Albumin and globulin proteins in durum wheat flour grown at field site OLI (1 to 267 of 534)

Albumins and globulins, the salt-soluble proteins, were extracted from whole-kernel flour of several durum wheat (Triticum durum) varieties grown at a single field location. Durum is a tetraploid wheat with A and B genomes and is used for pasta. The extract is rich in alpha-amylase/trypsin inhibitors (ATIs), which inhibit insect and mammalian digestive enzymes and are linked to wheat-related immune reactions. Names come from a database pooling several Triticum species.

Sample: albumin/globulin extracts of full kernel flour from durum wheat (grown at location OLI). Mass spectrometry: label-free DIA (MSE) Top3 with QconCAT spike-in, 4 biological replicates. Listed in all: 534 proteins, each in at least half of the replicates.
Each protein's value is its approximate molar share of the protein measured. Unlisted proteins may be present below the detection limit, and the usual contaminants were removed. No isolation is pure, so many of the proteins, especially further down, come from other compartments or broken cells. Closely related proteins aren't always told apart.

P17314 (Alpha-amylase/trypsin inhibitor CM3): 15%; wtai-CM2 (Putative alpha-amylase inhibitor CM2) [D2TGC2]: 5.2%; AAI (Dimeric alpha-amylase inhibitor) [C3VW96]: 4.4%; B9VRI3 (Alpha-amylase inhibitor CM16 subunit): 4.3%; TRITD_4Av1G201430 (Uncharacterized protein) [A0A446RB40]: 3.4%; TRITD_4Bv1G206310 (Beta-amylase) [A0A446SKS8]: 3.3%; TRITD_5Bv1G214030 (Uncharacterized protein) [A0A446UQF7]: 2.9%; TRITD_5Bv1G092570 (Non-specific lipid-transfer protein) [A0A446U3P8]: 2.2%; TRITD_5Av1G257530 (Beta-amylase) [A0A446TRT1]: 1.9%.
glo-3B (Globulin 3B) [B7U6L5]: 1.4%; P82901 (Non-specific lipid-transfer protein 2P): 1.4%; TRITD_4Bv1G004800 (Uncharacterized protein) [A0A446RPN4]: 1.2%; TRIUR3_15929 (Globulin-1 S allele) [M7ZQM3]: 1.2%; P82900 (Non-specific lipid-transfer protein 2G): 1.2%; wtai-CM1 (Alpha amylase inhibitor CM1) [C7C4X0]: 1.1%; LOC123105370 (Cupin type-1 domain-containing protein) [A0A3B6KNF4]: 1.1%; TRITD_4Bv1G004760 (Uncharacterized protein) [A0A446RPN8]: 1.1%; Q7X9M2 (Beta-amylase): 1.1%.
LOC123095072 (AAI domain-containing protein) [A0A3B6ITU0]: 1%; LOC123099243 (Beta-amylase) [A0A3B6U9P0]: 0.91%; LOC123102968 (AAI domain-containing protein) [A0A3B5YPZ7]: 0.88%; TRITD_5Bv1G231210 (rRNA N-glycosidase) [A0A446UUH9]: 0.78%; P16347 (Endogenous alpha-amylase/subtilisin inhibitor): 0.77%; Q94G97 (Gamma-gliadin): 0.75%; AVNLA (Avenin-like a1) [Q2A784]: 0.72%; A4GFP8 (Dimeric alpha-amylase inhibitor): 0.71%; Gsp1A (Grain softness protein) [A8QR92]: 0.69%.
Q9SQG4 (PR-4): 0.61%; LOC542894 (Bifunctional inhibitor/plant lipid transfer protein/seed storage helical domain-containing protein) [A0A3B6T7X8]: 0.59%; A7XDG3 (Gamma gliadin): 0.54%; LOC123076946 (SHSP domain-containing protein) [A0A1D5WW00]: 0.53%; ATI (Alpha amylase-trypsin inhibitor) [A0A4V1DXH0]: 0.51%; B8YM21 (Beta purothionin): 0.51%; LOC123190733 (Uncharacterized protein) [A0A3B5XVL2]: 0.5%; Q4Z8L7 (Class II chitinase): 0.49%; TRITD_3Av1G277510 (Peroxidase) [A0A446P620]: 0.46%.
J7K291 (Alpha purothionin): 0.45%; TRITD_3Av1G277270 (Peroxidase) [A0A446P5Y7]: 0.44%; TRIUR3_25662 (Histone H4) [M7ZMQ6]: 0.44%; LOC123184531 (AAI domain-containing protein) [A0A3B5XTA4]: 0.4%; LOC123150303 (Bifunctional inhibitor/plant lipid transfer protein/seed storage helical domain-containing protein) [A0A3B6RB62]: 0.38%; PR4 (Pathogenesis-related protein 4) [Q9SQG8]: 0.36%; LOC123182352 (Aldo_ket_red domain-containing protein) [A0A3B5ZYX1]: 0.36%; TRITD_4Av1G045640 (Uncharacterized protein) [A0A446QRV2]: 0.35%; LOC123093119 (Cupin type-1 domain-containing protein) [A0A3B6ISM7]: 0.35%.
Q5UHH8 (0.19 dimeric alpha-amylase inhibitor): 0.34%; TRITD_2Av1G043630 (Thioredoxin domain-containing protein) [A0A446KQF8]: 0.31%; m-1 (M-1) [R4ZAP2]: 0.3%; LOC123122480 (Secretory protein) [A0A3B5YWB5]: 0.3%; D2KFH0 (Gliadin/avenin-like seed protein): 0.3%; LOC542887 (Thaumatin-like protein) [Q8S4P7]: 0.3%; A0A3B5YTB0 (Bifunctional inhibitor/plant lipid transfer protein/seed storage helical domain-containing protein): 0.28%; LOC123110140 (Thaumatin-like protein) [A0A3B6LFC8]: 0.27%; TRITD_2Av1G034290 (Sod_Cu domain-containing protein) [A0A446KN56]: 0.27%.
TRITD_2Bv1G025720 (Elongation factor 1-alpha) [A0A446LVJ8]: 0.27%; TRITD_1Av1G028650 (CENP-T_C domain-containing protein) [A0A446IM58]: 0.27%; LOC123162394 (SHSP domain-containing protein) [A0A3B6SLN9]: 0.26%; TRITD_7Av1G008200 (AAI domain-containing protein) [A0A446WXS8]: 0.26%; TRITD_1Av1G179140 (Histone H4) [A0A446J5F3]: 0.25%; LOC123158906 (chitinase) [A0A3B6SU01]: 0.25%; LOC543084 (Uncharacterized protein) [A0A3B5Z2Q5]: 0.25%; A0A3B6SRT8 (Histone H2B): 0.25%; PDF16 (Defensin) [A0A060AQ78]: 0.24%.
LOC123161966 (Thaumatin-like protein) [A0A3B6SNK2]: 0.24%; bd27k (Tri a Bd 27K) [D2TE73]: 0.23%; TRITD_4Av1G184810 (Uncharacterized protein) [A0A446R716]: 0.23%; TRITD_3Bv1G023780 (Uncharacterized protein) [A0A446PD48]: 0.23%; A0A0M5JZA8 (LEA3): 0.22%; TRITD_7Bv1G181250 (Uncharacterized protein) [A0A446YS33]: 0.22%; LOC125537024 (Globulin) [H9XH65]: 0.22%; TRITD_1Av1G143760 (Uncharacterized protein) [A0A446J070]: 0.21%; LOC123180370 (Uncharacterized protein) [A0A3B5ZRA1]: 0.21%.
TRITD_6Bv1G014610 (AAI domain-containing protein) [A0A446W0A5]: 0.2%; alphaCENH3 (Centromeric histone H3) [A0A0G3YL53]: 0.2%; TRIUR3_07685 (Bifunctional inhibitor/plant lipid transfer protein/seed storage helical domain-containing protein) [M7ZMF2]: 0.2%; LOC123108206 (rRNA N-glycosidase) [A0A3B6KQI7]: 0.19%; TRITD_1Bv1G022920 (Uncharacterized protein) [A0A446JK42]: 0.19%; TRITD_7Av1G275330 (Chitin-binding type-1 domain-containing protein) [A0A446XZU4]: 0.19%; LOC123181082 (Malate dehydrogenase) [A0A3B5ZSR0]: 0.18%; LOC123081690 (Cupin type-1 domain-containing protein) [A0A3B6HSA4]: 0.18%; TRITD_1Bv1G001870 (AAI domain-containing protein) [A0A446JG55]: 0.18%.
LOC123150111 (Peroxidase) [A0A3B6R8P8]: 0.17%; LOC123087893 (Uncharacterized protein) [A0A3B5YTY7]: 0.17%; TRITD_4Av1G243510 (Peroxidase) [A0A446RIE1]: 0.16%; TRIUR3_02353 (Avenin-3) [M8AQI5]: 0.16%; A0A455QQ25 (Alpha-gliadin): 0.16%; LOC542896 (Beta-amylase) [A0A3B6KSH4]: 0.16%; P12783 (Phosphoglycerate kinase, cytosolic): 0.16%; TRAES_3BF063200010CFD_c1 (Core Histone H2A/H2B/H3 domain-containing protein) [A0A080YTW0]: 0.16%; TRITD_5Av1G160400 (Uncharacterized protein) [A0A446T6Q0]: 0.16%.
TRITD_4Av1G125870 (Uncharacterized protein) [A0A446QZF6]: 0.16%; D2KFH1 (Avenin-like a4): 0.15%; PDI (Protein disulfide-isomerase) [P52589]: 0.15%; LOC123148883 (AAI domain-containing protein) [A0A3B6RB11]: 0.15%; LOC123147162 (Chitin-binding type-1 domain-containing protein) [A0A3B6RP58]: 0.14%; A0A3B5Y3E4 (Aldo_ket_red domain-containing protein): 0.14%; TRITD_1Av1G180520 (Uncharacterized protein) [A0A446J5N5]: 0.14%; TRITD_2Bv1G043230 (Superoxide dismutase) [A0A446LYA3]: 0.14%; TRITD_2Bv1G089710 (Beta-amylase) [A0A446M5I3]: 0.14%.
LOC123088391 (AAI domain-containing protein) [A0A3B6I2R2]: 0.14%; A0A1D5UB33 (AAI domain-containing protein): 0.14%; TRITD_4Bv1G021400 (Uncharacterized protein) [A0A446RTG9]: 0.14%; TRITD_1Av1G028050 (Uncharacterized protein) [A0A446IM42]: 0.14%; LMW (Low molecular weight glutenin subunit t128) [I3QPI2]: 0.13%; LOC123083417 (Bifunctional inhibitor/plant lipid transfer protein/seed storage helical domain-containing protein) [A0A3B6I5M0]: 0.13%; E6Y2L2 (Salt tolerant correlative protein): 0.13%; LOC123098890 (AAI domain-containing protein) [A0A3B6JR20]: 0.13%; LOC123046487 (Uncharacterized protein) [A0A3B6CE61]: 0.13%.
T1M110 (Histone domain-containing protein): 0.13%; TRITD_1Av1G008410 (Uncharacterized protein) [A0A446IJA7]: 0.13%; TRITD_1Av1G143780 (Uncharacterized protein) [A0A446J071]: 0.13%; LOC123045995 (Glutaredoxin domain-containing protein) [A0A3B6C9E7]: 0.13%; LOC123143676 (Uncharacterized protein) [A0A3B5Z3G6]: 0.13%; B8XU58 (Low molecular weight glutenin): 0.13%; TRITD_1Av1G156270 (Uncharacterized protein) [A0A446J1L4]: 0.12%; TRITD_7Bv1G146550 (Uncharacterized protein) [A0A446YLV1]: 0.12%; I6PWK7 (Dimeric alpha-amylase inhibitor): 0.12%.
GAPC3 (Glyceraldehyde-3-phosphate dehydrogenase) [A0A096UTL2]: 0.12%; ald (Fructose-bisphosphate aldolase) [Q8VWM9]: 0.12%; P20159 (Defensin-like protein 2): 0.12%; TRITD_1Bv1G135990 (Uncharacterized protein) [A0A446JYY6]: 0.12%; LOC123081860 (Gamma-interferon-inducible lysosomal thiol reductase) [A0A3B6HU08]: 0.12%; LOC123123158 (Cupin type-1 domain-containing protein) [A0A3B6MYZ0]: 0.12%; LMW-GS (Low-molecular-weight glutenin subunit) [R4JAP5]: 0.12%; LOC123088596 (Bifunctional inhibitor/plant lipid transfer protein/seed storage helical domain-containing protein) [A0A3B5XUP0]: 0.12%; TRITD_5Av1G005750 (Uncharacterized protein) [A0A446SMJ3]: 0.12%.
PER1 (1-Cys peroxiredoxin PER1) [Q6W8Q2]: 0.12%; LOC123164110 (lactoylglutathione lyase) [A0A3B6TTS1]: 0.11%; Gsp-1A (Grain softness protein) [B6RR52]: 0.11%; TRITD_5Av1G192450 (UTP--glucose-1-phosphate uridylyltransferase) [A0A446TC25]: 0.11%; TRITD_5Bv1G186950 (SERPIN domain-containing protein) [A0A446UJS1]: 0.11%; TRITD_4Av1G054470 (Uncharacterized protein) [A0A446QTL6]: 0.11%; LOC123094953 (VOC domain-containing protein) [A0A3B6IS82]: 0.11%; P20158 (Defensin-like protein 1): 0.11%; LOC123081580 (Uncharacterized protein) [A0A3B6HPE1]: 0.11%.
LOC123074592 (Uncharacterized protein) [A0A3B6GXD3]: 0.11%; LOC542987 (Triosephosphate isomerase, cytosolic) [A0A3B6GQZ6]: 0.11%; LOC123132047 (Endoglucanase) [A0A3B6NM79]: 0.11%; Glu-B3 (Low molecular weight glutenin) [C3VN78]: 0.11%; LOC123095639 (Cupin type-1 domain-containing protein) [A0A3B6JBZ2]: 0.11%; FBA11 (Fructose-bisphosphate aldolase) [A0A1D5VD11]: 0.11%; TRIUR3_32340 (Luminal-binding protein 3) [M8AD47]: 0.1%; A0A1P8DTB4 (Alpha-gliadin storage protein): 0.1%; LOC123158928 (SMP domain-containing protein) [A0A3B6SH42]: 0.1%.
Gli-B2-9 (Alpha-gliadin) [A0A1K0JS88]: 0.099%; LOC123086265 (Heat shock cognate 70 kDa protein) [A0A3B6HWI6]: 0.096%; G8CN59 (Methanethiol oxidase): 0.094%; TRITD_6Bv1G204270 (Uncharacterized protein) [A0A446WPH4]: 0.094%; glu-3 (LMW-GS) [R9XV91]: 0.093%; P30569 (EC protein I/II): 0.093%; LOC100415869 (Peroxiredoxin) [A0A3B6DBZ8]: 0.092%; LOC123099942 (Uncharacterized protein) [A0A3B6JHJ7]: 0.092%; A0A3B6QJN8 (Ubiquitin-like domain-containing protein): 0.091%.
TRITD_5Av1G220580 (H15 domain-containing protein) [A0A446TJ64]: 0.091%; LOC123156199 (Peroxiredoxin) [A0A3B6SJF8]: 0.091%; TRIUR3_05089 (Globulin-1 S allele) [M8A380]: 0.09%; A0A3B6LDJ7 (Thaumatin-like protein): 0.088%; A0A3B5YRG3 (Dehydroascorbate reductase): 0.087%; TRITD_3Av1G033320 (KH type-2 domain-containing protein) [A0A446N6X0]: 0.086%; LOC542830 (Secretory protein) [A0A3B5XYR7]: 0.086%; TRIUR3_11987 (60S acidic ribosomal protein P1) [M7YAR9]: 0.085%; TRITD_1Bv1G162470 (Uncharacterized protein) [A0A446K3J9]: 0.085%.
35D7.3 (Oleosin) [I3NM41]: 0.085%; Gbl1 (Storage protein) [Q7DMU0]: 0.084%; LOC123135098 (Uncharacterized protein) [A0A3B5YZL3]: 0.084%; TRITD_2Av1G248570 (Uncharacterized protein) [A0A446LE01]: 0.083%; P27807 (Histone H2B.1): 0.083%; Q7XYF0 (Seed storage protein): 0.082%; TRITD_6Bv1G023750 (Peptidyl-prolyl cis-trans isomerase) [A0A446W1T7]: 0.082%; LOC123125934 (BOWMAN_BIRK domain-containing protein) [A0A1D5ZVN9]: 0.081%; LOC123097869 (Histone H2A) [A0A3B6JIN7]: 0.079%.
TRITD_5Bv1G218230 (H15 domain-containing protein) [A0A446URQ1]: 0.079%; LOC123052269 (Nucleoside diphosphate kinase) [A0A3B5Y072]: 0.079%; A0A3B6GV05 (Phytocyanin domain-containing protein): 0.078%; A0A4D6DJB4 (Superoxide dismutase): 0.078%; TRITD_4Av1G065600 (Uncharacterized protein) [A0A446QV63]: 0.078%; TRITD_1Bv1G177800 (AAI domain-containing protein) [A0A446K5V5]: 0.077%; TRIUR3_16233 (Alpha-1,4-glucan-protein synthase) [M7ZLT6]: 0.077%; LOC123182917 (Uncharacterized protein) [A0A3B6A0K5]: 0.076%; TRITD_1Bv1G167450 (Uncharacterized protein) [A0A446K4D5]: 0.076%.
A0A3B6TH67 (Glyco_hydro_18 domain-containing protein): 0.075%; LOC123187446 (PH domain-containing protein) [A0A3B6ARM3]: 0.074%; LOC123095197 (SMP domain-containing protein) [A0A3B6IX62]: 0.074%; TRITD_1Bv1G100840 (Ldh_1_C domain-containing protein) [A0A446JTK4]: 0.073%; TRIUR3_18522 (Glutathione S-transferase DHAR2) [M7ZKX9]: 0.073%; TRITD_7Bv1G120760 (Glyceraldehyde-3-phosphate dehydrogenase) [A0A446YIE3]: 0.073%; TRITD_4Bv1G110140 (Uncharacterized protein) [A0A446S4V4]: 0.072%; LOC123128248 (Nucleoside diphosphate kinase) [A0A3B5YXK3]: 0.071%; LOC123066247 (Uncharacterized protein) [A0A3B5Y5E3]: 0.071%.
LOC123182954 (ATP synthase subunit beta) [A0A3B5Y5K9]: 0.07%; Glu-B3C (Low-molecular-weight glutenin subunit) [Q3LGB3]: 0.07%; TRITD_1Bv1G135980 (Uncharacterized protein) [A0A446JYZ4]: 0.07%; TRITD_4Bv1G040400 (Uncharacterized protein) [A0A446RWX6]: 0.07%; TRIUR3_09776 (Non-specific lipid-transfer protein 2G) [M7ZVX7]: 0.069%; TRITD_7Av1G088430 (Uncharacterized protein) [A0A446XBU7]: 0.069%; TRITD_2Av1G240910 (Uncharacterized protein) [A0A446LCJ4]: 0.069%; TRITD_4Bv1G037520 (Thioredoxin domain-containing protein) [A0A446RWI0]: 0.068%; LOC123084873 (SMP domain-containing protein) [A0A3B6HRX1]: 0.068%.
TRITD_1Av1G219760 (Malate dehydrogenase) [A0A446JDG6]: 0.068%; TRITD_5Bv1G244110 (AAI domain-containing protein) [A0A446UWN5]: 0.067%; LOC123104012 (Uncharacterized protein) [A0A3B6KKC0]: 0.067%; T1MC80 (NAC-A/B domain-containing protein): 0.066%; LOC123061608 (Malate dehydrogenase) [A0A3B6EGE6]: 0.065%; A0A3B6SQW0 (Bifunctional inhibitor/plant lipid transfer protein/seed storage helical domain-containing protein): 0.064%; LOC123092206 (Cupin type-1 domain-containing protein) [A0A3B6IQY2]: 0.064%; TRIUR3_24891 (Uncharacterized protein) [M8A2L5]: 0.064%; LOC123045680 (14-3-3 protein) [A0A3B6C851]: 0.063%.
TRITD_7Bv1G228880 (Glyco_hydro_19_cat domain-containing protein) [A0A446YZH0]: 0.063%; TRITD_1Bv1G181650 (Thioredoxin) [A0A446K6K2]: 0.063%; TRITD_4Av1G050690 (Tr-type G domain-containing protein) [A0A446QT22]: 0.063%; TRITD_4Av1G212260 (Enolase_N domain-containing protein) [A0A446RCZ0]: 0.063%; LOC123087337 (Zeamatin-like protein) [A0A3B6HXP8]: 0.062%; TRITD_3Bv1G187440 (Uncharacterized protein) [A0A446Q2P4]: 0.062%; LOC123187684 (4-hydroxy-7-methoxy-3-oxo-3,4-dihydro-2H-1,4-benzoxazin-2-yl glucosidebeta-D-glucosidase) [A0A3B6ASR5]: 0.062%; LOC123107821 (SMP domain-containing protein) [A0A3B6KMM5]: 0.062%; TRITD_4Av1G156730 (Uncharacterized protein) [A0A446R322]: 0.062%.
TRITD_2Av1G267810 (F-box domain-containing protein) [A0A446LI66]: 0.062%; TRITD_6Bv1G224180 (Uncharacterized protein) [A0A446WTR8]: 0.061%; LOC123107426 (PKS_ER domain-containing protein) [A0A3B6KLS3]: 0.061%; Q6UJY8 (Globulin): 0.06%; LOC123128089 (60S ribosomal protein L12) [A0A3B6NQX8]: 0.06%; TRITD_2Av1G269140 (Uncharacterized protein) [A0A446LIE3]: 0.059%; TRITD_4Bv1G016970 (Histone H2B) [A0A446RSP3]: 0.059%; A0A3B6KPH4 (Dehydrin): 0.059%; TRITD_3Av1G191890 (Aspartate aminotransferase) [A0A446NQ44]: 0.059%.
LOC123157961 (Aldose 1-epimerase) [A0A3B6SAG6]: 0.059%; TRIUR3_14372 (Histone H2A) [M7ZAZ1]: 0.058%; Gli-2 (Alpha/beta-gliadin) [I0IT53]: 0.057%; TRITD_2Bv1G136960 (40S ribosomal protein S8) [A0A446MB86]: 0.057%; TRITD_1Av1G207570 (Uncharacterized protein) [A0A446JAX0]: 0.057%; LOC123170103 (BOWMAN_BIRK domain-containing protein) [A0A3B5ZWQ3]: 0.057%; TRITD_3Bv1G202470 (Uncharacterized protein) [A0A446Q4W6]: 0.057%; TRITD_2Av1G223060 (Uncharacterized protein) [A0A446L9W9]: 0.056%; Glu-By (HMW-glutenin By subunit) [Q6UJY7]: 0.056%.
TRITD_1Av1G132490 (Uncharacterized protein) [A0A446IYL5]: 0.056%; TRIUR3_08536 (Seed biotin-containing protein SBP65) [M7ZTN2]: 0.055%; TRITD_3Av1G173680 (Chitin-binding type-1 domain-containing protein) [A0A446NLI3]: 0.055%; A0A3B5Y316 (Non-specific lipid-transfer protein): 0.055%; TRITD_3Av1G154710 (Tr-type G domain-containing protein) [A0A446NJ51]: 0.055%; LOC123058513 (Uncharacterized protein) [A0A3B6EIX7]: 0.055%; LOC123166568 (FAS1 domain-containing protein) [A0A3B6TNI7]: 0.055%; TRIUR3_01436 (Calmodulin-related protein) [M7ZST5]: 0.054%; LOC123169159 (Uncharacterized protein) [A0A3B5ZWI4]: 0.054%.
TRAES_3BF048500040CFD_c1 (Uncharacterized protein) [A0A077S347]: 0.054%; A0A3B6GUP3 (Heat shock protein 70): 0.054%; LOC123105027 (Beta-glucosidase) [A0A3B6KPK9]: 0.054%; TRITD_4Av1G193250 (14_3_3 domain-containing protein) [A0A446R8H9]: 0.053%; A5HE08 (Dimeric alpha-amylase inhibitor): 0.053%; LOC123040769 (Cysteine proteinase inhibitor) [A0A3B6C126]: 0.053%; LOC123134029 (BOWMAN_BIRK domain-containing protein) [A0A341P3U8]: 0.052%; xiI (Xylanase inhibitor) [Q8H0K8]: 0.051%; TRITD_3Bv1G255320 (Peptidase A1 domain-containing protein) [A0A446QDW8]: 0.051%.
TRITD_5Av1G157760 (HATPase_c domain-containing protein) [A0A446T667]: 0.051%; LOC123186559 (O-methyltransferase domain-containing protein) [A0A3B6B8S2]: 0.05%; CBP2 (Serine carboxypeptidase 2) [P08819]: 0.05%; Q43691 (Trypsin/alpha-amylase inhibitor CMX2): 0.049%; PDF26 (Defensin) [A0A060AQ88]: 0.049%; A0A3B6HVU8 (Non-specific lipid-transfer protein): 0.049%; TRITD_5Bv1G237300 (Tr-type G domain-containing protein) [A0A446UVJ6]: 0.049%; LOC123106366 (Thaumatin-like protein) [A0A3B6KBM3]: 0.049%; A0A3B5Z2Q8 (Uncharacterized protein): 0.048%.
LOC123127443 (phosphoenolpyruvate carboxylase) [A0A3B6NQL9]: 0.048%; LOC123089428 (Uncharacterized protein) [A0A3B6IUX7]: 0.048%; WCSP1 (Cold shock protein-1) [Q8LPA7]: 0.048%; A0A3B6NTB1 (AAI domain-containing protein): 0.047%; TRITD_5Bv1G165530 (PKS_ER domain-containing protein) [A0A446UGE1]: 0.047%; TRITD_3Av1G001040 (BOWMAN_BIRK domain-containing protein) [A0A446MZQ9]: 0.046%.

Alpha-amylase/trypsin inhibitor CM3 leads the list, followed by CM2, a dimeric inhibitor and CM16. Beta-amylases, lipid-transfer proteins, purothionins and peroxidases are also prominent, which fits the known make-up of the albumin/globulin fraction.